== Protein transport protein SFT2 (SFT2), Saccharomyces cerevisiae ==

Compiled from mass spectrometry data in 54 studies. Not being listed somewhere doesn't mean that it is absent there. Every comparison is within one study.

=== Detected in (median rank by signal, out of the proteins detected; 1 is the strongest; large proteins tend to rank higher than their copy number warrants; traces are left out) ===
cultured cells; rank 1500 of 3500 (47 studies, middle half 1200 to 2100)
meiotic cells; rank 1400 of 2600 (1 study)
colonies; rank 1600 of 2500 (1 study)

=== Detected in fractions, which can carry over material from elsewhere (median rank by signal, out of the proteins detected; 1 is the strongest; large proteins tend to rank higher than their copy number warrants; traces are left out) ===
cultured cells, vacuolar membrane; rank 410 of 2600 (1 study)
cultured cells, ER membranes, Rtn1 immunoisolation; rank 400 of 2300 (1 study)
cultured cells, ER membranes, Elo3 immunoisolation; rank 390 of 2100 (1 study)
cultured cells, 24,000 g pellet; rank 670 of 3400 (1 study)
cultured cells, carbonate-washed membranes; rank 620 of 2900 (1 study)
cultured cells, 12,000 g pellet; rank 800 of 3600 (1 study)
cultured cells, mitochondria; rank 990 of 3500 (2 studies, 850 to 1100)

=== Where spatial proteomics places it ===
Golgi apparatus; yeast cells
golgi apparatus; yeast cells

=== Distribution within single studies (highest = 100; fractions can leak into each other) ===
fractions of cultured cells: carbonate-washed membranes 100, ER membranes, Rtn1 immunoisolation 68, crude membranes 45, whole 16
fractions of cultured cells: 24,000 g pellet 100, 12,000 g pellet 97, 6,000 g pellet 60, 78,000 g pellet 58, down to cytosol 19

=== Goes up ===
nitrogen limitation (C/N 30) vs carbon limitation [Saccharomyces cerevisiae chemostat cultures at dilution rate 0.2 per hour]: 1.3-fold (n=2)

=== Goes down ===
desiccated and rehydrated soluble fraction vs total lysate [clarified lysate of Saccharomyces cerevisiae BY4742 cells from log-phase culture]: 2.1-fold (n=3)

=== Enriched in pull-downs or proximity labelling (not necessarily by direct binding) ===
ALFA-tagged Lcb1 lacking transmembrane helix 1 pull-down vs untagged control pull-down [anti-ALFA pull-downs from Saccharomyces cerevisiae cells]: 4.6-fold (n=3)

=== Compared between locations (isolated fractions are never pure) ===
Elo3-isolated ER membranes vs whole cell lysate [Saccharomyces cerevisiae cells expressing Elo3 bait grown in SCD complete medium]: 12-fold higher (n=3)
Rtn1-isolated ER membranes vs whole cell lysate [Saccharomyces cerevisiae cells expressing Rtn1 bait grown in SCD complete medium]: 12-fold higher (n=3)